Title: Single-strand selective monofunctional uracil DNA glycosylase (Smug1), Mus musculus

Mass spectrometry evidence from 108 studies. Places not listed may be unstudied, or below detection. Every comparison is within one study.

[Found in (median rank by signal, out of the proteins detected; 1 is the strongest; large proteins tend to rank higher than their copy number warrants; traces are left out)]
- mini-oocytes [#1800 of 6000 (1 study)]
- C2C12 myotubes [#1700 of 3600 (1 study)]
- MIN6 cells [#2800 of 8300 (1 study)]
- primary neurons [#3100 of 9200 (1 study)]
- colon [#3200 of 8800 (3 studies, 2600 to 4900)]
- pancreatic islets [#2600 of 5700 (4 studies, 1700 to 3400)]
- full-grown oocytes [#2200 of 4200 (1 study)]
- proximal colon [#2700 of 5900 (1 study)]
- pancreas [#3100 of 7900 (1 study)]
- oocytes [#2500 of 4800 (2 studies, 2000 to 2900)]
- ileum [#2800 of 6100 (1 study)]
- retina [#2500 of 4600 (8 studies, middle half 2200 to 2700)]
- distal colon [#2800 of 6000 (1 study)]
- glomeruli [#3700 of 9700 (1 study)]
- glomerulus [#3100 of 6200 (2 studies, 2700 to 3500)]
- thoracic aorta [#3500 of 7900 (1 study)]
- heart [#3100 of 5600 (2 studies, 1600 to 4600)]
- kidney glomerulus [#4100 of 8800 (1 study)]
- pancreatic epithelial cells [#3300 of 5400 (1 study)]
- podocytes [#3900 of 7400 (1 study)]
- ovary [#3900 of 6900 (2 studies, 3800 to 3900)]
- cortical neurons [#3600 of 5900 (2 studies, 2900 to 4200)]
- cortex [#3900 of 6700 (1 study)]
- liver [#3800 of 6100 (10 studies, middle half 3200 to 5600)]
- lung [#4400 of 7900 (7 studies, 3600 to 6300)]
- cytotoxic T cells [#4100 of 6800 (2 studies, 4000 to 4200)]
- kidney [#4100 of 6800 (9 studies, middle half 3400 to 4700)]
- testis [#4700 of 8900 (2 studies, 3800 to 5700)]
- B cells [#4000 of 6000 (1 study)]
- hippocampus [#4400 of 7200 (4 studies, 3300 to 5200)]
- bEnd.3 cells [#3800 of 5600 (1 study)]
- ML-1 cells [#4400 of 7100 (1 study)]
- embryonic stem cells [#4100 of 6400 (7 studies, 2200 to 5400)]
- brown adipose tissue [#4400 of 7000 (2 studies, 3500 to 5200)]
- spinal cord stem cell cultures [#4600 of 7700 (1 study)]
- large intestine [#4500 of 7300 (1 study)]
- neural progenitor cells [#4300 of 6300 (1 study)]
- intestine [#4800 of 7800 (2 studies, 4300 to 5200)]
- brain [#4600 of 7400 (6 studies, 3300 to 6400)]
- NSC-34 cells [#4300 of 6300 (1 study)]
- cardiac outflow tract [#4300 of 6200 (1 study)]
- kidney tubules [#4400 of 6600 (1 study)]
- epididymal white adipose tissue [#4500 of 6700 (2 studies, 4100 to 4900)]
- somites [#4800 of 7500 (1 study)]
- NIH-3T3 cells [#4600 of 6800 (1 study)]
- CD8+ T cells [#4500 of 6500 (1 study)]
- stomach [#4900 of 7700 (2 studies, 4700 to 5200)]
- subcutaneous adipose tissue [#5200 of 8700 (1 study)]
- BV-2 cells [#5100 of 8100 (1 study)]
- peritoneal macrophages [#4700 of 6800 (1 study)]
- cerebellum [#4700 of 6900 (3 studies, 2900 to 4800)]
- embryonic fibroblasts [#5100 of 7900 (4 studies, 4400 to 5700)]
- spleen [#5300 of 8300 (1 study)]
- anterior presomitic mesoderm [#5100 of 7500 (1 study)]
- microglia [#5300 of 8300 (2 studies, 4200 to 6500)]
- pancreatic cancer cells [#4900 of 7100 (1 study)]
- visceral adipose tissue [#5500 of 8700 (1 study)]
- Hepa 1-6 cells [#5200 of 7800 (1 study)]
- intestinal epithelial cells [#5100 of 7300 (1 study)]
- posterior presomitic mesoderm [#5100 of 7400 (1 study)]
- B16-F10 cells [#5100 of 7400 (1 study)]
- blood progenitor cells [#5400 of 8300 (1 study)]

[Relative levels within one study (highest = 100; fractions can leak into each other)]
- fractions of neural stem cells: cytosol 100, whole 80, nucleus 33

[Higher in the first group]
- Myc knockout vs control, in splenic follicular B cells from mice, sorted and activated in culture with anti-IgM and IL-4 for 24 h: 1.5-fold (n=3)
- MYCi361 vs untreated, both activated, in primary B cells from mouse lymph nodes: 2-fold (n=3)
- IL-4 vs untreated, in cultured primary mouse mast cells: 1.9-fold (n=4)
- 4F mini-oocytes (day 21) vs in vivo fully grown oocytes, in oocyte-like cells (mini-oocytes) induced in culture from mouse embryonic stem cells vs fully grown oocytes collected from ovaries of mice: 1.9-fold (n=3)
- 8F mini-oocytes (day 21) vs in vivo fully grown oocytes, in oocyte-like cells (mini-oocytes) induced in culture from mouse embryonic stem cells vs fully grown oocytes collected from ovaries of mice: 1.7-fold (n=3)
- 4 weeks vs 1 week of age, in spleen of C57BL/6J mice: 1.7-fold (n=10)

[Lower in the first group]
- LPS + IL-4 stimulation vs naive, in primary B cells from mouse lymph nodes, activated in culture: 6.9-fold (n=3)
- activated vs naive, in primary B cells from mouse lymph nodes: 2.1-fold (n=3)
- anti-CD40 (40 h) vs naive, in B cells purified from lymph nodes of adult C57BL/6 mice: 1.7-fold (n=3)
- anti-CD40 + IL-4 (40 h) vs naive, in B cells purified from lymph nodes of adult C57BL/6 mice: 35-fold (n=3)
- anti-IgM + anti-CD40 (40 h) vs naive, in B cells purified from lymph nodes of adult C57BL/6 mice: quantified only in naive (n=3)
- anti-IgM + IL-4 (40 h) vs naive, in B cells purified from lymph nodes of adult C57BL/6 mice: quantified only in naive (n=3)
- 4 weeks vs 1 week of age, in brain of C57BL/6J mice: 1.8-fold (n=9)
- CD3/CD28 stimulation for 48 h vs not stimulated, Foxk1 knockout, in CD8+ T cells from wild-type mice: 4.4-fold (n=4)
- 48 h of epiblast-like cell induction vs untreated, in mouse embryonic stem cells (E14TG2a) differentiated towards epiblast-like cells: 2-fold (n=4)
- 48 h vs 0 h, in mouse embryonic stem cell-derived gastruloids: quantified only in 0 h (n=3)
- wild-type Citrobacter rodentium infection vs uninfected, in intestinal epithelial cells isolated from the colon of mice: 1.4-fold (n=2)
- hepatocyte Tsc1 knockout vs wild type, in livers of adult female mice after 24 h fasting: 1.4-fold (n=4)
- hepatocyte Tsc1 knockout with RagA GTP vs wild type, in livers of adult female mice after 24 h fasting: 1.8-fold (n=4)
- beta-cell Vps41 knockout vs floxed control, in pancreatic islets of female mice: 2.4-fold (n=3)

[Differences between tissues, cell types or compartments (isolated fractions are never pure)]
- kidney vs liver, ZT4, in Mus musculus nuclear extract: 2-fold higher (n=3)
- nucleus vs whole cell input, in mouse neural stem cells: 2.3-fold lower (n=4)
- nucleus vs cytosol, in mouse neural stem cells: 3-fold lower (n=4)